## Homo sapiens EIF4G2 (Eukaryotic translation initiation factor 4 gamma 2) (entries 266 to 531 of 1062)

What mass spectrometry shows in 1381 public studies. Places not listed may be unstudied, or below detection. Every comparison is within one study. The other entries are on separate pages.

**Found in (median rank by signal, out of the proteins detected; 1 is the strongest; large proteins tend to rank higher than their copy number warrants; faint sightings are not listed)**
* Jurkat cells: #760 of 5600 (19 studies, middle half 570 to 1000)
* hTERT RPE-1 cells: #860 of 7100 (3 studies, 270 to 960)
* differentiated neural progenitor cells: #780 of 5900 (1 study)
* H1792 cells: #550 of 2900 (1 study)
* LP-1 cells: #920 of 8100 (1 study)
* synovial fibroblasts: #790 of 6000 (1 study)
* prostate cancer cells: #860 of 7100 (3 studies, 550 to 1600)
* DLD-1 cells: #630 of 3800 (9 studies, middle half 450 to 770)
* gingival fibroblasts (Homo sapiens with Human alphaherpesvirus 1): #740 of 5200 (1 study)
* iPSC-derived neural stem cells (Homo sapiens with Zika virus): #400 of 1500 (1 study)
* oocytes: #450 of 1900 (1 study)
* bronchial epithelial cells (Homo sapiens with Severe acute respiratory syndrome coronavirus 2): #760 of 5400 (1 study)
* bronchial epithelial cells (Homo sapiens with Severe acute respiratory syndrome-related coronavirus): #770 of 5400 (1 study)
* AGS cells: #760 of 5300 (3 studies, 660 to 990)
* SK-OV-3 cells: #690 of 4400 (4 studies, 550 to 810)
* DKFZ-BT66 cells: #790 of 5700 (1 study)
* THP-1 cells (Homo sapiens with Semliki Forest virus): #740 of 4900 (1 study)
* OCI-AML5 cells: #800 of 5900 (1 study)
* brain microvascular endothelial cells: #730 of 4900 (5 studies, 600 to 780)
* mesenchymal stem cells: #730 of 4800 (4 studies, 250 to 1200)
* Ishikawa cells: #770 of 5400 (2 studies, 560 to 990)
* iPSC-derived neural stem cells: #410 of 1500 (1 study)
* SUIT-2.028 cells: #440 of 1700 (1 study)
* aortic endothelial cells: #830 of 6100 (2 studies, 660 to 1000)
* AC16 cells (Homo sapiens with Severe acute respiratory syndrome coronavirus 2): #700 of 4400 (1 study)
* LS174T cells: #730 of 4700 (2 studies, 580 to 880)
* PL-21 cells: #810 of 5700 (1 study)
* fibroblasts: #810 of 5700 (6 studies, 240 to 860)
* SK-MEL-2 cells: #870 of 6600 (1 study)
* HEK293A cells: #710 of 4400 (1 study)
* trophoblast stem cells: #780 of 5200 (2 studies, 440 to 1100)
* umbilical vein endothelial cells: #790 of 5400 (5 studies, 530 to 1000)
* HUVEC-CS cells: #830 of 5900 (1 study)
* CD4+ CAR-T cells: #770 of 5100 (1 study)
* SIG-M5 cells: #830 of 5800 (1 study)
* NCI-H23 cells: #800 of 5400 (2 studies, 680 to 910)
* T47D cells: #710 of 4300 (8 studies, middle half 610 to 1300)
* astrocytes: #680 of 4000 (3 studies, 460 to 750)
* DU145 cells: #850 of 6200 (2 studies, 740 to 970)
* H441 cells: #950 of 7600 (3 studies, 150 to 990)
* hCMEC/D3 cells: #810 of 5500 (2 studies, 760 to 860)
* cholangiocytes: #950 of 7500 (1 study)
* ECRF24 cells: #630 of 3300 (1 study)
* neural progenitor cells: #830 of 5700 (5 studies, 690 to 1000)
* ML-2 cells: #840 of 5800 (1 study)
* A375 cells: #830 of 5600 (14 studies, middle half 660 to 1500)
* Merkel cell carcinoma xenograft tumor (Homo sapiens with Mus musculus): #1100 of 11000 (1 study)
* SQ20B cells: #630 of 3200 (1 study)
* dental pulp stem cells: #730 of 4400 (1 study)
* cardiac endothelial cells: #1000 of 8400 (1 study)
* H226 cells: #620 of 3100 (1 study)
* HMC3 cells: #1000 of 8100 (2 studies, 540 to 1500)
* KARPAS-45 cells: #650 of 3400 (1 study)
* LOUCY cells: #680 of 3600 (1 study)
* skin tumor: #900 of 6500 (1 study)
* 451Lu cells: #700 of 4000 (1 study)
* iPSC-derived neural stem cells (Homo sapiens with Dengue virus): #440 of 1500 (1 study)
* NCI-H1650 cells: #650 of 3300 (1 study)
* KMS-34 cells: #770 of 4700 (1 study)
* RPTEC/TERT1 cells: #660 of 3300 (2 studies, 530 to 780)
* 22Rv1 cells: #820 of 5100 (9 studies, middle half 790 to 900)
* PEER cells: #670 of 3400 (1 study)
* myoblasts: #600 of 2700 (2 studies, 440 to 760)
* PC-3 and PC-3M cells: #590 of 2600 (1 study)
* ABC-1 cells: #670 of 3300 (1 study)
* SNU-387 cells: #920 of 6300 (2 studies, 580 to 1300)
* A431/CCKBR cells: #690 of 3500 (1 study)
* P12-ICHIKAWA cells: #670 of 3300 (1 study)
* NCI-H1975 cells: #870 of 5500 (2 studies, 770 to 960)
* pancreatic duct-like organoids: #840 of 5200 (2 studies, 830 to 850)
* HPNE cells: #820 of 4900 (1 study)
* Huh7 cells: #970 of 6900 (13 studies, middle half 720 to 1200)
* OVCAR-3 cells: #1000 of 7300 (3 studies, 800 to 1000)
* neural stem cell spheroids: #600 of 2600 (1 study)
* BT40 cells: #800 of 4600 (1 study)
* AsPC-1 cells: #740 of 4000 (3 studies, 390 to 780)
* Ramos cells: #790 of 4500 (5 studies, 450 to 1100)
* SW48 cells: #690 of 3400 (1 study)
* organotypic epidermis: #970 of 6700 (1 study)
* neuroblastoma cells: #620 of 2700 (2 studies, 480 to 750)
* MKL-1 cells (Homo sapiens with Merkel cell polyomavirus): #740 of 3900 (1 study)
* blood outgrowth endothelial cells: #1100 of 8300 (1 study)
* MV4-11 cells: #950 of 6300 (6 studies, 760 to 1600)
* K562 cells: #920 of 5900 (23 studies, middle half 590 to 1100)
* UMRC-2 cells: #590 of 2400 (1 study)
* liver endothelial cells: #1100 of 8400 (1 study)
* OCI-AML2 cells: #880 of 5200 (2 studies, 820 to 930)
* DAOY cells: #930 of 5900 (2 studies, 590 to 1300)
* pancreatic neuroendocrine neoplasm: #1000 of 7000 (1 study)
* HSMM-C3 cells: #780 of 4100 (1 study)
* intestinal epithelial cell monolayers: #900 of 5500 (1 study)
* colon cancer cells: #960 of 6100 (1 study)
* kidney tubulointerstitium: #1000 of 6800 (1 study)
* SH-SY5Y cells: #1000 of 7100 (15 studies, middle half 720 to 1300)
* AML cells: #950 of 6000 (3 studies, 730 to 2500)
* MOLM-13 cells: #940 of 5800 (3 studies, 800 to 1200)
* JHOC-5 cells: #1000 of 6900 (2 studies)
* ME-1 cells: #940 of 5800 (1 study)
* U251 cells: #910 of 5400 (3 studies, 790 to 1200)
* HSB-2 cells: #710 of 3300 (1 study)
* JeKo-1 cells: #920 of 5500 (1 study)
* ES-2 cells: #860 of 4800 (1 study)
* SK-N-BE(2) cells: #1000 of 6600 (2 studies, 640 to 1400)
* NB4 cells: #870 of 4900 (2 studies, 730 to 1000)
* NT2 cells: #970 of 6100 (2 studies)
* ChiPS4 cells: #770 of 3900 (1 study)
* LNCaP-abl cells: #540 of 1900 (1 study)
* glioblastoma stem cells: #680 of 2900 (2 studies, 500 to 850)
* THP-1 cells (Homo sapiens with Mycobacterium marinum): #690 of 3100 (1 study)
* HPAF-II cells: #780 of 3800 (2 studies, 750 to 800)
* EA.hy926 cells: #1100 of 7900 (2 studies, 860 to 1400)
* myoblasts (Homo sapiens with Zika virus): #720 of 3300 (1 study)
* OE33 cells: #850 of 4600 (2 studies, 770 to 940)
* skin fibroblasts: #810 of 4100 (9 studies, middle half 630 to 880)
* HFE145 cells: #620 of 2400 (1 study)
* enteroids: #1000 of 6300 (1 study)
* SCC-25 cells: #720 of 3300 (1 study)
* bronchial epithelial cells: #770 of 3700 (3 studies, 540 to 1100)
* HFF-1 cells: #870 of 4700 (4 studies, 550 to 950)
* ACHN cells: #740 of 3400 (1 study)
* MM.1S cells: #960 of 5600 (8 studies, middle half 780 to 1100)
* MCF7 cells: #870 of 4600 (33 studies, middle half 720 to 1200)
* SK-N-SH cells (Homo sapiens with Severe acute respiratory syndrome coronavirus 2): #870 of 4600 (1 study)
* RPE1 cells: #710 of 3000 (5 studies, 420 to 940)
* Burkitt lymphoma tumor: #900 of 4900 (1 study)
* foreskin fibroblasts: #700 of 3000 (3 studies, 300 to 990)
* AC16 cells: #1000 of 6500 (2 studies, 850 to 1200)
* bone marrow stromal stem cells: #780 of 3700 (1 study)
* MOLT-16 cells: #750 of 3400 (1 study)
* ALL-SIL cells: #750 of 3300 (1 study)
* MO3.13 cells: #560 of 1800 (4 studies, 300 to 720)
* THP-1 cells: #870 of 4400 (20 studies, middle half 690 to 1200)
* CHLA-266 cells: #680 of 2700 (1 study)
* activated CD4+ T cells: #760 of 3400 (1 study)
* QBI-293 cells: #1100 of 7000 (1 study)
* HPDE cells: #660 of 2500 (1 study)
* coronary artery endothelial cells: #820 of 3900 (4 studies, 740 to 1000)
* HT-29 cells: #1100 of 7100 (6 studies, 380 to 1700)
* iPSC-derived cardiomyocytes: #900 of 4600 (8 studies, middle half 790 to 980)
* H292 cells: #540 of 1700 (1 study)
* glioblastoma cells: #940 of 5000 (6 studies, 230 to 1300)
* melanoma: #1100 of 7300 (3 studies, 720 to 2600)
* PeTa cells: #800 of 3700 (1 study)
* MNT-1 cells: #1000 of 5800 (2 studies, 760 to 1300)
* HEK293 cells: #980 of 5400 (53 studies, middle half 710 to 1200)
* OCI-AML3 cells: #880 of 4300 (3 studies, 800 to 1100)
* CaOV3 cells: #950 of 5000 (1 study)
* Huh1 cells: #1000 of 5900 (2 studies, 880 to 1200)
* B-ALL cells: #570 of 1800 (1 study)
* pluripotent stem cells: #1000 of 5600 (1 study)
* NCI-H838 cells: #760 of 3100 (1 study)
* dermal fibroblasts: #990 of 5300 (10 studies, middle half 830 to 1200)
* A431 cells: #1100 of 6200 (4 studies, 980 to 1300)
* JSQ-3 cells: #770 of 3300 (1 study)
* SeAx cells: #800 of 3500 (1 study)
* CD34+ hematopoietic stem/progenitor cells: #1100 of 7000 (1 study)
* bone marrow mesenchymal stromal cells: #950 of 4800 (2 studies, 710 to 1200)
* Flp-In 293 cells: #1200 of 7700 (1 study)
* PEO1 cells: #1100 of 6300 (1 study)
* HT-1080 cells: #970 of 5000 (5 studies, 290 to 1600)
* HL-60 cells: #930 of 4600 (6 studies, 140 to 2500)
* HaCaT cells: #860 of 3900 (7 studies, 200 to 1100)
* Caco-2 cells: #930 of 4500 (7 studies, 360 to 2300)
* LUHMES cells: #950 of 4700 (2 studies, 900 to 990)
* PANC-1 and stellate cell co-culture: #650 of 2200 (1 study)
* LX-2 cells: #1200 of 7300 (2 studies, 870 to 1500)
* NBL-S cells: #860 of 3900 (1 study)
* MCF7-TR cells: #780 of 3100 (1 study)
* SiHa cells (Homo sapiens with Human papillomavirus type 16): #870 of 3900 (1 study)
* HEK293 Flp-In cells: #1300 of 8400 (1 study)
* metastatic pancreatic ductal adenocarcinoma tumor: #1200 of 7000 (1 study)
* NUGC-4 cells: #680 of 2300 (1 study)
* BeWo b30 cells: #900 of 4000 (1 study)
* KM12SM cells: #1200 of 6700 (1 study)
* brain organoids (Homo sapiens with Oropouche virus): #1000 of 5200 (1 study)
* HD-MB03 cells: #940 of 4300 (2 studies, 700 to 1200)
* hepatic stellate cells: #1100 of 6400 (1 study)
* Mast97 cells: #1300 of 8700 (1 study)
* HEK293T cells (Homo sapiens with Severe acute respiratory syndrome coronavirus 2): #1000 of 5200 (1 study)
* HEL cells: #1100 of 5500 (1 study)
* oral squamous cell carcinoma tissue: #590 of 1700 (1 study)
* PL45 cells: #720 of 2500 (1 study)
* OPM-2 cells: #1300 of 8100 (1 study)
* white matter: #870 of 3600 (3 studies, 680 to 2400)
* colon organoids: #1100 of 5400 (2 studies, 870 to 1300)
* 786-O cells: #630 of 1900 (2 studies, 610 to 660)
* MelJuSo cells: #1000 of 5000 (2 studies, 960 to 1100)
* SUIT-2 cells: #700 of 2300 (2 studies, 640 to 750)
* skin-derived mast cells: #940 of 4100 (1 study)
* limbal epithelial stem cells: #940 of 4100 (1 study)
* bone marrow stromal cells: #780 of 2800 (2 studies, 690 to 870)
* lung tumor: #1000 of 4700 (5 studies, 650 to 1800)
* cardiac organoids: #1100 of 5200 (2 studies, 590 to 1500)
* Caki-2 cells: #840 of 3300 (1 study)
* H1688 cells: #690 of 2200 (1 study)
* endothelial colony forming cells: #1300 of 8300 (1 study)
* SU-DIPGXIII cells: #760 of 2600 (1 study)
* placenta: #590 of 1600 (1 study)
* BxPC-3 cells: #860 of 3300 (3 studies, 700 to 860)
* HFF-1 cells (Homo sapiens with Monkeypox virus): #820 of 3000 (1 study)
* SW1710 cells: #750 of 2500 (1 study)
* HepAD38 cells: #990 of 4400 (1 study)
* internal thoracic artery endothelial cells: #820 of 3000 (1 study)
* stem cell-derived cardiomyocyte aggregates: #940 of 4000 (1 study)
* ovarian tumor: #1300 of 7300 (3 studies, 980 to 1700)
* HPAC cells: #740 of 2400 (3 studies, 380 to 1100)
* A2780 cells: #1300 of 7300 (3 studies, 710 to 1300)
* exocrine pancreas: #1200 of 5800 (2 studies, 890 to 1400)
* intestine: #770 of 2600 (1 study)
* BE(2)-C cells: #1100 of 5400 (2 studies, 760 to 1500)
* HFF cells infected with parasites (Toxoplasma gondii with Homo sapiens): #970 of 4000 (1 study)
* RPMI-8226 cells: #1200 of 6200 (2 studies, 900 to 1500)
* WI-38 cells: #770 of 2500 (1 study)
* EBC-1 cells: #1300 of 7100 (1 study)
* MAST109 cells: #1400 of 8700 (1 study)
* premotor cortex: #930 of 3700 (1 study)
* HepG2 cells: #1200 of 5800 (21 studies, middle half 850 to 1500)
* OVSAHO cells: #1100 of 5000 (1 study)
* pancreatic islets: #1100 of 4700 (3 studies, 1000 to 1400)
* neuroepithelial stem cells: #880 of 3200 (1 study)
* platelets: #900 of 3300 (6 studies, 610 to 1900)
* SCaBER cells: #1100 of 5400 (1 study)
* stem cell-derived islets: #1100 of 4700 (1 study)
* CA1 region of hippocampus: #1100 of 5300 (1 study)
* HGEK-16 gingival keratinocytes (Homo sapiens with Aggregatibacter actinomycetemcomitans): #900 of 3300 (1 study)
* Hs 766T cells: #770 of 2400 (2 studies, 720 to 810)
* blood platelets: #690 of 1900 (3 studies, 370 to 920)
* cortical plate: #800 of 2600 (1 study)
* SUP-T1 cells: #820 of 2700 (2 studies, 660 to 990)
* MCF10A cells: #1200 of 5600 (9 studies, middle half 930 to 1400)
* B cells: #1100 of 4900 (2 studies, 480 to 1700)
* pancreatic cancer cells: #1300 of 6300 (3 studies, 420 to 2500)
* MEG-01 cells: #1400 of 7300 (2 studies, 820 to 1900)
* IMR-90 cells: #1400 of 7500 (1 study)
* myotubes: #800 of 2500 (3 studies, 440 to 1500)
* olfactory neuroepithelial cells: #870 of 2900 (1 study)
* VL-17A cells: #1300 of 6100 (1 study)
* prostate cancer organoids: #1400 of 7100 (1 study)
* OCI cells: #870 of 2900 (1 study)
* HGEK-16 gingival keratinocytes (Homo sapiens with Aggregatibacter aphrophilus): #930 of 3300 (1 study)
* NCI-H2030 cells: #1200 of 5600 (2 studies, 1100 to 1300)
* BJ fibroblasts: #810 of 2500 (1 study)
* right atrium: #1200 of 5200 (2 studies, 850 to 1500)
* BT12 cells: #790 of 2400 (1 study)
* liver metastasis: #1400 of 7000 (1 study)
* keratinocytes: #1000 of 4100 (6 studies, 540 to 1500)
* T cells: #1000 of 3900 (6 studies, 510 to 1500)
* A549-ACE2 cells (Homo sapiens with Severe acute respiratory syndrome-related coronavirus): #1200 of 5700 (1 study)
* acute myeloid leukemia cells: #1100 of 4300 (1 study)
* prefrontal cortex: #1500 of 8500 (1 study)
* OE19 cells: #940 of 3200 (1 study)
* UPMD2 cells: #930 of 3200 (1 study)
* germinal vesicle oocytes: #1300 of 6000 (1 study)
* Huh-7 Lunet cells: #860 of 2700 (1 study)
* NCI-H292 cells: #740 of 2000 (1 study)
* induced regulatory T cells: #980 of 3500 (1 study)
* MKN45 cells: #820 of 2400 (1 study)
* cultured adipocytes: #1300 of 6000 (1 study)
* lung microvascular endothelial cells: #1100 of 4600 (1 study)
* peripheral blood leukemia cells: #1300 of 5600 (3 studies, 1100 to 1300)
* spleen: #950 of 3200 (1 study)
* memory T cells: #1200 of 5500 (1 study)
* T24 cells: #920 of 3000 (3 studies, 580 to 1200)
* CD4+CCR6+ T cells: #1200 of 5000 (1 study)
* iPSC-derived cardiomyocyte differentiation culture: #1100 of 4400 (1 study)
* skin organoid epidermis: #1400 of 7100 (1 study)